**TNNI3K – Serine/threonine-protein kinase TNNI3K, Homo sapiens [Q59H18]**

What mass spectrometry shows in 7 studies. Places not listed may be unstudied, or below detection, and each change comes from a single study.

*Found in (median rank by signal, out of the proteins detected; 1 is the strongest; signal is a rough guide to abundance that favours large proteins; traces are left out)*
• nasal epithelium ALI culture — rank 460 of 4300 (1 study)
• nasal epithelium ALI culture (Homo sapiens with Severe acute respiratory syndrome coronavirus 2) — rank 500 of 4300 (1 study)
• myocardium — rank 1800 of 6000 (1 study)
• heart — rank 2300 of 4200 (1 study)
• interventricular septum — rank 2800 of 5400 (1 study)
• left ventricle — rank 3400 of 6700 (2 studies, 3100 to 3600)

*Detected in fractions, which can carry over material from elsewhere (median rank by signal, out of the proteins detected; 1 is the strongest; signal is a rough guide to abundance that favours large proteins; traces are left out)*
• T47D cells, mitochondria — rank 120 of 2100 (1 study)
• MDA-MB-231 cells, mitochondria — rank 160 of 2100 (1 study)
• MCF-12F cells, mitochondria — rank 190 of 2100 (1 study)